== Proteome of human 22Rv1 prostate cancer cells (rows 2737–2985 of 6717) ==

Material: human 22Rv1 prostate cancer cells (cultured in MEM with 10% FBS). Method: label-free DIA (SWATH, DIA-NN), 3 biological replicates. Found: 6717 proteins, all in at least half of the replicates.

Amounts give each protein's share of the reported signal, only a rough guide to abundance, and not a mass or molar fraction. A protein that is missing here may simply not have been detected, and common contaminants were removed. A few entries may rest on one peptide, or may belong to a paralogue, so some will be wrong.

2737. ZNF320 – Zinc finger protein 320 [A2RRD8] | 48 ppm
2738. ARL2BP – ADP-ribosylation factor-like protein 2-binding protein [Q9Y2Y0] | 48 ppm
2739. POLDIP3 – Polymerase delta-interacting protein 3 [Q9BY77] | 48 ppm
2740. MTOR – Serine/threonine-protein kinase mTOR [P42345] | 48 ppm
2741. MRPS6 – Small ribosomal subunit protein bS6m [P82932] | 48 ppm
2742. HBS1L – HBS1-like protein [Q9Y450] | 48 ppm
2743. UNC13B – Protein unc-13 homolog B [O14795] | 48 ppm
2744. AKAP8L – A-kinase anchor protein 8-like [Q9ULX6] | 48 ppm
2745. ARHGAP17 – Rho GTPase-activating protein 17 [Q68EM7] | 48 ppm
2746. CASP3 – Caspase-3 [P42574] | 48 ppm
2747. DIDO1 – Death-inducer obliterator 1 [Q9BTC0] | 48 ppm
2748. EMC8 – ER membrane protein complex subunit 8 [O43402] | 48 ppm
2749. ARFGEF2 – Brefeldin A-inhibited guanine nucleotide-exchange protein 2 [Q9Y6D5] | 48 ppm
2750. EXOC7 – Exocyst complex component 7 [Q9UPT5] | 48 ppm
2751. DDRGK1 – DDRGK domain-containing protein 1 [Q96HY6] | 48 ppm
2752. NDUFB1 – NADH dehydrogenase [ubiquinone] 1 beta subcomplex subunit 1 [O75438] | 48 ppm
2753. CFAP298 – Cilia- and flagella-associated protein 298 [P57076] | 48 ppm
2754. TOX4 – TOX high mobility group box family member 4 [O94842] | 48 ppm
2755. COG4 – Conserved oligomeric Golgi complex subunit 4 [Q9H9E3] | 48 ppm
2756. AFDN – Afadin [P55196] | 48 ppm
2757. UBL4A – Ubiquitin-like protein 4A [P11441] | 48 ppm
2758. RFC1 – Replication factor C subunit 1 [P35251] | 48 ppm
2759. LRRFIP1 – Leucine-rich repeat flightless-interacting protein 1 [Q32MZ4] | 48 ppm
2760. CPSF2 – Cleavage and polyadenylation specificity factor subunit 2 [Q9P2I0] | 48 ppm
2761. GTF2E2 – Transcription initiation factor IIE subunit beta [P29084] | 48 ppm
2762. SNX9 – Sorting nexin-9 [Q9Y5X1] | 48 ppm
2763. CARHSP1 – Calcium-regulated heat-stable protein 1 [Q9Y2V2] | 48 ppm
2764. GPR89A/GPR89B – Golgi pH regulator A [B7ZAQ6] | 48 ppm
2765. MINK1 – Misshapen-like kinase 1 [Q8N4C8] | 48 ppm
2766. FRK – Tyrosine-protein kinase FRK [P42685] | 48 ppm
2767. PNKP – Bifunctional polynucleotide phosphatase/kinase [Q96T60] | 48 ppm
2768. POLR1A – DNA-directed RNA polymerase I subunit RPA1 [O95602] | 48 ppm
2769. SMARCC1 – SWI/SNF complex subunit SMARCC1 [Q92922] | 47 ppm
2770. CTPS2 – CTP synthase 2 [Q9NRF8] | 47 ppm
2771. CLCC1 – Chloride channel CLIC-like protein 1 [Q96S66] | 47 ppm
2772. KIF2A – Kinesin-like protein KIF2A [O00139] | 47 ppm
2773. TMF1 – TATA element modulatory factor [P82094] | 47 ppm
2774. RRP1B – Ribosomal RNA processing protein 1 homolog B [Q14684] | 47 ppm
2775. TMEM123 – Porimin [Q8N131] | 47 ppm
2776. DERL2 – Derlin-2 [Q9GZP9] | 47 ppm
2777. EPPK1 – Epiplakin [P58107] | 47 ppm
2778. BABAM1 – BRISC and BRCA1-A complex member 1 [Q9NWV8] | 47 ppm
2779. FNBP1L – Formin-binding protein 1-like [Q5T0N5] | 47 ppm
2780. MRPS5 – Small ribosomal subunit protein uS5m [P82675] | 47 ppm
2781. IGDCC4 – Immunoglobulin superfamily DCC subclass member 4 [Q8TDY8] | 47 ppm
2782. ELMO3 – Engulfment and cell motility protein 3 [Q96BJ8] | 47 ppm
2783. ABCA2 – ATP-binding cassette sub-family A member 2 [Q9BZC7] | 47 ppm
2784. VWA8 – von Willebrand factor A domain-containing protein 8 [A3KMH1] | 47 ppm
2785. EIPR1 – EARP and GARP complex-interacting protein 1 [Q53HC9] | 47 ppm
2786. PEA15 – Astrocytic phosphoprotein PEA-15 [Q15121] | 47 ppm
2787. QRICH1 – Transcriptional regulator QRICH1 [Q2TAL8] | 47 ppm
2788. SURF1 – Surfeit locus protein 1 [Q15526] | 47 ppm
2789. GLTP – Glycolipid transfer protein [Q9NZD2] | 47 ppm
2790. PSMB8 – Proteasome subunit beta type-8 [P28062] | 47 ppm
2791. PDPR – Pyruvate dehydrogenase phosphatase regulatory subunit, mitochondrial [Q8NCN5] | 47 ppm
2792. YBX2 – Y-box-binding protein 2 [Q9Y2T7] | 47 ppm
2793. NUMB – Protein numb homolog [P49757] | 47 ppm
2794. HAUS3 – HAUS augmin-like complex subunit 3 [Q68CZ6] | 47 ppm
2795. MYO18A – Unconventional myosin-XVIIIa [Q92614] | 47 ppm
2796. PON1 – Serum paraoxonase/arylesterase 1 [P27169] | 47 ppm
2797. CHMP3 – Charged multivesicular body protein 3 [Q9Y3E7] | 47 ppm
2798. BYSL – Bystin [Q13895] | 47 ppm
2799. CTSA – Lysosomal protective protein [P10619] | 47 ppm
2800. METAP2 – Methionine aminopeptidase 2 [P50579] | 47 ppm
2801. ALG10 – Dol-P-Glc:Glc(2)Man(9)GlcNAc(2)-PP-Dol alpha-1,2-glucosyltransferase [Q5BKT4] | 47 ppm
2802. TPRKB – EKC/KEOPS complex subunit TPRKB [Q9Y3C4] | 47 ppm
2803. NDUFS6 – NADH dehydrogenase [ubiquinone] iron-sulfur protein 6, mitochondrial [O75380] | 47 ppm
2804. UBTF – Nucleolar transcription factor 1 [P17480] | 47 ppm
2805. CMTR1 – Cap-specific mRNA (nucleoside-2'-O-)-methyltransferase 1 [Q8N1G2] | 47 ppm
2806. THOC1 – THO complex subunit 1 [Q96FV9] | 47 ppm
2807. SYP – Synaptophysin [P08247] | 47 ppm
2808. FASTKD5 – FAST kinase domain-containing protein 5, mitochondrial [Q7L8L6] | 47 ppm
2809. UBE2S – Ubiquitin-conjugating enzyme E2 S [Q16763] | 47 ppm
2810. PRP4K – Serine/threonine-protein kinase PRP4 homolog [Q13523] | 46 ppm
2811. NPLOC4 – Nuclear protein localization protein 4 homolog [Q8TAT6] | 46 ppm
2812. BPNT2 – Golgi-resident adenosine 3',5'-bisphosphate 3'-phosphatase [Q9NX62] | 46 ppm
2813. TGFBI – Transforming growth factor-beta-induced protein ig-h3 [Q15582] | 46 ppm
2814. ARK2N – Protein ARK2N [Q96B23] | 46 ppm
2815. POLR3C – DNA-directed RNA polymerase III subunit RPC3 [Q9BUI4] | 46 ppm
2816. PDLIM1 – PDZ and LIM domain protein 1 [O00151] | 46 ppm
2817. GOLGB1 – Golgin subfamily B member 1 [Q14789] | 46 ppm
2818. OSTF1 – Osteoclast-stimulating factor 1 [Q92882] | 46 ppm
2819. PLXNB2 – Plexin-B2 [O15031] | 46 ppm
2820. ARPP19 – cAMP-regulated phosphoprotein 19 [P56211] | 46 ppm
2821. YLPM1 – YLP motif-containing protein 1 [P49750] | 46 ppm
2822. CHD1L – Chromodomain-helicase-DNA-binding protein 1-like [Q86WJ1] | 46 ppm
2823. ITGA2 – Integrin alpha-2 [P17301] | 46 ppm
2824. CCDC25 – Coiled-coil domain-containing protein 25 [Q86WR0] | 46 ppm
2825. TFIP11 – Tuftelin-interacting protein 11 [Q9UBB9] | 46 ppm
2826. SNTB2 – Beta-2-syntrophin [Q13425] | 46 ppm
2827. NSUN5 – 28S rRNA (cytosine-C(5))-methyltransferase [Q96P11] | 46 ppm
2828. STXBP2 – Syntaxin-binding protein 2 [Q15833] | 46 ppm
2829. GADD45GIP1 – Large ribosomal subunit protein mL64 [Q8TAE8] | 46 ppm
2830. RRAS2 – Ras-related protein R-Ras2 [P62070] | 46 ppm
2831. DNAAF5 – Dynein axonemal assembly factor 5 [Q86Y56] | 46 ppm
2832. PLOD1 – Procollagen-lysine,2-oxoglutarate 5-dioxygenase 1 [Q02809] | 46 ppm
2833. LETMD1 – LETM1 domain-containing protein 1 [Q6P1Q0] | 46 ppm
2834. ZNRD2 – Protein ZNRD2 [O60232] | 46 ppm
2835. MCAT – Malonyl-CoA-acyl carrier protein transacylase, mitochondrial [Q8IVS2] | 46 ppm
2836. CNN2 – Calponin-2 [Q99439] | 46 ppm
2837. PPAN – Suppressor of SWI4 1 homolog [Q9NQ55] | 46 ppm
2838. CD46 – Membrane cofactor protein [P15529] | 46 ppm
2839. RRP1 – Ribosomal RNA processing protein 1 homolog A [P56182] | 46 ppm
2840. AGAP3 – Arf-GAP with GTPase, ANK repeat and PH domain-containing protein 3 [Q96P47] | 46 ppm
2841. KBTBD11 – Kelch repeat and BTB domain-containing protein 11 [O94819] | 45 ppm
2842. MED17 – Mediator of RNA polymerase II transcription subunit 17 [Q9NVC6] | 45 ppm
2843. GCLM – Glutamate--cysteine ligase regulatory subunit [P48507] | 45 ppm
2844. GTF3C4 – General transcription factor 3C polypeptide 4 [Q9UKN8] | 45 ppm
2845. CUL1 – Cullin-1 [Q13616] | 45 ppm
2846. RPP14 – Ribonuclease P protein subunit p14 [O95059] | 45 ppm
2847. VAMP7 – Vesicle-associated membrane protein 7 [P51809] | 45 ppm
2848. CDK19 – Cyclin-dependent kinase 19 [Q9BWU1] | 45 ppm
2849. NUP43 – Nucleoporin Nup43 [Q8NFH3] | 45 ppm
2850. DNAJC2 – DnaJ homolog subfamily C member 2 [Q99543] | 45 ppm
2851. KIF1A – Kinesin-like protein KIF1A [Q12756] | 45 ppm
2852. GOLPH3L – Golgi phosphoprotein 3-like [Q9H4A5] | 45 ppm
2853. AFG2A – ATPase family gene 2 protein homolog A [Q8NB90] | 45 ppm
2854. CCDC124 – Coiled-coil domain-containing protein 124 [Q96CT7] | 45 ppm
2855. HIRIP3 – HIRA-interacting protein 3 [Q9BW71] | 45 ppm
2856. RAB3GAP1 – Rab3 GTPase-activating protein catalytic subunit [Q15042] | 45 ppm
2857. AKT1S1 – Proline-rich AKT1 substrate 1 [Q96B36] | 45 ppm
2858. CGGBP1 – CGG triplet repeat-binding protein 1 [Q9UFW8] | 45 ppm
2859. OS9 – Protein OS-9 [Q13438] | 45 ppm
2860. ATXN2 – Ataxin-2 [Q99700] | 45 ppm
2861. GTPBP3 – 5-taurinomethyluridine-[tRNA] synthase subunit GTPB3, mitochondrial [Q969Y2] | 45 ppm
2862. NIBAN1 – Protein Niban 1 [Q9BZQ8] | 45 ppm
2863. GTPBP4 – GTP-binding protein 4 [Q9BZE4] | 45 ppm
2864. POLR1G – DNA-directed RNA polymerase I subunit RPA34 [O15446] | 45 ppm
2865. DDX20 – Probable ATP-dependent RNA helicase DDX20 [Q9UHI6] | 45 ppm
2866. LIPA – Lysosomal acid lipase/cholesteryl ester hydrolase [P38571] | 45 ppm
2867. METTL1 – tRNA (guanine-N(7)-)-methyltransferase [Q9UBP6] | 45 ppm
2868. SLC25A15 – Mitochondrial ornithine transporter 1 [Q9Y619] | 45 ppm
2869. DDX27 – Probable ATP-dependent RNA helicase DDX27 [Q96GQ7] | 45 ppm
2870. PCCA – Propionyl-CoA carboxylase alpha chain, mitochondrial [P05165] | 45 ppm
2871. STARD9 – StAR-related lipid transfer protein 9 [Q9P2P6] | 45 ppm
2872. GRIPAP1 – GRIP1-associated protein 1 [Q4V328] | 45 ppm
2873. SYMPK – Symplekin [Q92797] | 45 ppm
2874. DNAH11 – Dynein axonemal heavy chain 11 [Q96DT5] | 45 ppm
2875. PCYOX1L – Prenylcysteine oxidase 1-like [Q8NBM8] | 45 ppm
2876. ZFPL1 – Zinc finger protein-like 1 [O95159] | 45 ppm
2877. PTPMT1 – Phosphatidylglycerophosphatase and protein-tyrosine phosphatase 1 [Q8WUK0] | 44 ppm
2878. SHTN1 – Shootin-1 [A0MZ66] | 44 ppm
2879. AKAP12 – A-kinase anchor protein 12 [Q02952] | 44 ppm
2880. ZHX2 – Zinc fingers and homeoboxes protein 2 [Q9Y6X8] | 44 ppm
2881. ABHD16A – Phosphatidylserine lipase ABHD16A [O95870] | 44 ppm
2882. EXOC5 – Exocyst complex component 5 [O00471] | 44 ppm
2883. SMNDC1 – Survival of motor neuron-related-splicing factor 30 [O75940] | 44 ppm
2884. FAM20B – Glycosaminoglycan xylosylkinase [O75063] | 44 ppm
2885. AGTRAP – Type-1 angiotensin II receptor-associated protein [Q6RW13] | 44 ppm
2886. NPTN – Neuroplastin [Q9Y639] | 44 ppm
2887. LPCAT3 – Lysophospholipid acyltransferase 5 [Q6P1A2] | 44 ppm
2888. TUBGCP2 – Gamma-tubulin complex component 2 [Q9BSJ2] | 44 ppm
2889. RPF2 – Ribosome production factor 2 homolog [Q9H7B2] | 44 ppm
2890. COX15 – Heme A synthase COX15 [Q7KZN9] | 44 ppm
2891. TRUB1 – Pseudouridylate synthase TRUB1 [Q8WWH5] | 44 ppm
2892. EXOC8 – Exocyst complex component 8 [Q8IYI6] | 44 ppm
2893. C2CD5 – C2 domain-containing protein 5 [Q86YS7] | 44 ppm
2894. VTI1B – Vesicle transport through interaction with t-SNAREs homolog 1B [Q9UEU0] | 44 ppm
2895. EXOC2 – Exocyst complex component 2 [Q96KP1] | 44 ppm
2896. SPTLC2 – Serine palmitoyltransferase 2 [O15270] | 44 ppm
2897. DEGS1 – Sphingolipid delta(4)-desaturase DES1 [O15121] | 44 ppm
2898. KIF16B – Kinesin-like protein KIF16B [Q96L93] | 44 ppm
2899. LYRM7 – Complex III assembly factor LYRM7 [Q5U5X0] | 44 ppm
2900. ANK3 – Ankyrin-3 [Q12955] | 44 ppm
2901. CPSF1 – Cleavage and polyadenylation specificity factor subunit 1 [Q10570] | 44 ppm
2902. NFYC – Nuclear transcription factor Y subunit gamma [Q13952] | 44 ppm
2903. RBM22 – Pre-mRNA-splicing factor RBM22 [Q9NW64] | 44 ppm
2904. RPL37A – Large ribosomal subunit protein eL43 [P61513] | 44 ppm
2905. MTX3 – Metaxin-3 [Q5HYI7] | 44 ppm
2906. EMC3 – ER membrane protein complex subunit 3 [Q9P0I2] | 44 ppm
2907. AARS2 – Alanine--tRNA ligase, mitochondrial [Q5JTZ9] | 44 ppm
2908. VPS26B – Vacuolar protein sorting-associated protein 26B [Q4G0F5] | 44 ppm
2909. LYRM4 – LYR motif-containing protein 4 [Q9HD34] | 44 ppm
2910. SCPEP1 – Retinoid-inducible serine carboxypeptidase [Q9HB40] | 44 ppm
2911. GPX1 – Glutathione peroxidase 1 [P07203] | 44 ppm
2912. TSEN34 – tRNA-splicing endonuclease subunit Sen34 [Q9BSV6] | 44 ppm
2913. HPDL – 4-hydroxyphenylpyruvate dioxygenase-like protein [Q96IR7] | 44 ppm
2914. ARHGEF16 – Rho guanine nucleotide exchange factor 16 [Q5VV41] | 44 ppm
2915. MAPK9 – Mitogen-activated protein kinase 9 [P45984] | 44 ppm
2916. MFN2 – Mitofusin-2 [O95140] | 44 ppm
2917. URB2 – Unhealthy ribosome biogenesis protein 2 homolog [Q14146] | 44 ppm
2918. UBE2G1 – Ubiquitin-conjugating enzyme E2 G1 [P62253] | 44 ppm
2919. C17orf75 – Protein Njmu-R1 [Q9HAS0] | 44 ppm
2920. ECHDC2 – Enoyl-CoA hydratase domain-containing protein 2, mitochondrial [Q86YB7] | 44 ppm
2921. LUC7L – Putative RNA-binding protein Luc7-like 1 [Q9NQ29] | 43 ppm
2922. GSTM2 – Glutathione S-transferase Mu 2 [P28161] | 43 ppm
2923. SUPV3L1 – ATP-dependent RNA helicase SUPV3L1, mitochondrial [Q8IYB8] | 43 ppm
2924. SEC61G – Protein transport protein Sec61 subunit gamma [P60059] | 43 ppm
2925. WASH3P/WASH2P – Putative WAS protein family homolog 3 [C4AMC7] | 43 ppm
2926. FERMT2 – Fermitin family homolog 2 [Q96AC1] | 43 ppm
2927. NDUFS4 – NADH dehydrogenase [ubiquinone] iron-sulfur protein 4, mitochondrial [O43181] | 43 ppm
2928. HEATR1 – HEAT repeat-containing protein 1 [Q9H583] | 43 ppm
2929. TM9SF1 – Transmembrane 9 superfamily member 1 [O15321] | 43 ppm
2930. PIN4 – Peptidyl-prolyl cis-trans isomerase NIMA-interacting 4 [Q9Y237] | 43 ppm
2931. COG8 – Conserved oligomeric Golgi complex subunit 8 [Q96MW5] | 43 ppm
2932. PPP2R5C – Serine/threonine-protein phosphatase 2A 56 kDa regulatory subunit gamma isoform [Q13362] | 43 ppm
2933. VPS18 – Vacuolar protein sorting-associated protein 18 homolog [Q9P253] | 43 ppm
2934. ABCB6 – ATP-binding cassette sub-family B member 6 [Q9NP58] | 43 ppm
2935. QDPR – Dihydropteridine reductase [P09417] | 43 ppm
2936. MRPL51 – Large ribosomal subunit protein mL51 [Q4U2R6] | 43 ppm
2937. TIMM50 – Mitochondrial import inner membrane translocase subunit TIM50 [Q3ZCQ8] | 43 ppm
2938. KRAS – GTPase KRas [P01116] | 43 ppm
2939. DDX52 – Probable ATP-dependent RNA helicase DDX52 [Q9Y2R4] | 43 ppm
2940. RAB39B – Ras-related protein Rab-39B [Q96DA2] | 43 ppm
2941. TRIR – Telomerase RNA component interacting RNase [Q9BQ61] | 43 ppm
2942. HEBP1 – Heme-binding protein 1 [Q9NRV9] | 43 ppm
2943. POFUT2 – GDP-fucose protein O-fucosyltransferase 2 [Q9Y2G5] | 43 ppm
2944. PTRH2 – Peptidyl-tRNA hydrolase 2, mitochondrial [Q9Y3E5] | 43 ppm
2945. PHKB – Phosphorylase b kinase regulatory subunit beta [Q93100] | 43 ppm
2946. NDUFAF7 – Protein arginine methyltransferase NDUFAF7, mitochondrial [Q7L592] | 43 ppm
2947. UBE2G2 – Ubiquitin-conjugating enzyme E2 G2 [P60604] | 43 ppm
2948. STAT3 – Signal transducer and activator of transcription 3 [P40763] | 43 ppm
2949. PLEKHF2 – Pleckstrin homology domain-containing family F member 2 [Q9H8W4] | 43 ppm
2950. TMEM87A – Transmembrane protein 87A [Q8NBN3] | 43 ppm
2951. POLR3A – DNA-directed RNA polymerase III subunit RPC1 [O14802] | 43 ppm
2952. TOMM34 – Mitochondrial import receptor subunit TOM34 [Q15785] | 43 ppm
2953. PNPLA6 – Patatin-like phospholipase domain-containing protein 6 [Q8IY17] | 43 ppm
2954. GOLT1B – Vesicle transport protein GOT1B [Q9Y3E0] | 42 ppm
2955. ZCCHC8 – Zinc finger CCHC domain-containing protein 8 [Q6NZY4] | 42 ppm
2956. TMEM238 – Transmembrane protein 238 [C9JI98] | 42 ppm
2957. STX5 – Syntaxin-5 [Q13190] | 42 ppm
2958. ZDHHC20 – Palmitoyltransferase ZDHHC20 [Q5W0Z9] | 42 ppm
2959. NEU1 – Sialidase-1 [Q99519] | 42 ppm
2960. DCAF8 – DDB1- and CUL4-associated factor 8 [Q5TAQ9] | 42 ppm
2961. MPV17L2 – Mpv17-like protein 2 [Q567V2] | 42 ppm
2962. MOSPD2 – Motile sperm domain-containing protein 2 [Q8NHP6] | 42 ppm
2963. SMN1 – Survival motor neuron protein [Q16637] | 42 ppm
2964. APIP – Methylthioribulose-1-phosphate dehydratase [Q96GX9] | 42 ppm
2965. HNF1A – Hepatocyte nuclear factor 1-alpha [P20823] | 42 ppm
2966. NCK1 – SH2/SH3 adapter protein NCK1 [P16333] | 42 ppm
2967. SAAL1 – Protein SAAL1 [Q96ER3] | 42 ppm
2968. NDUFA12 – NADH dehydrogenase [ubiquinone] 1 alpha subcomplex subunit 12 [Q9UI09] | 42 ppm
2969. CPPED1 – Serine/threonine-protein phosphatase CPPED1 [Q9BRF8] | 42 ppm
2970. CHPT1 – Cholinephosphotransferase 1 [Q8WUD6] | 42 ppm
2971. RALGAPA1 – Ral GTPase-activating protein subunit alpha-1 [Q6GYQ0] | 42 ppm
2972. BRAT1 – Integrator complex assembly factor BRAT1 [Q6PJG6] | 42 ppm
2973. ALG1 – Chitobiosyldiphosphodolichol beta-mannosyltransferase [Q9BT22] | 42 ppm
2974. PPP4R1 – Serine/threonine-protein phosphatase 4 regulatory subunit 1 [Q8TF05] | 42 ppm
2975. HECTD1 – E3 ubiquitin-protein ligase HECTD1 [Q9ULT8] | 42 ppm
2976. OCRL – Inositol polyphosphate 5-phosphatase OCRL [Q01968] | 42 ppm
2977. HS1BP3 – HCLS1-binding protein 3 [Q53T59] | 42 ppm
2978. STRN – Striatin [O43815] | 42 ppm
2979. SCAF8 – SR-related and CTD-associated factor 8 [Q9UPN6] | 42 ppm
2980. TUBAL3 – Tubulin alpha chain-like 3 [A6NHL2] | 42 ppm
2981. STRBP – Spermatid perinuclear RNA-binding protein [Q96SI9] | 42 ppm
2982. JMJD6 – Bifunctional arginine demethylase and lysyl-hydroxylase JMJD6 [Q6NYC1] | 42 ppm
2983. TXNL4A – Thioredoxin-like protein 4A [P83876] | 42 ppm
2984. VRK1 – Serine/threonine-protein kinase VRK1 [Q99986] | 42 ppm
2985. KIF21A – Kinesin-like protein KIF21A [Q7Z4S6] | 42 ppm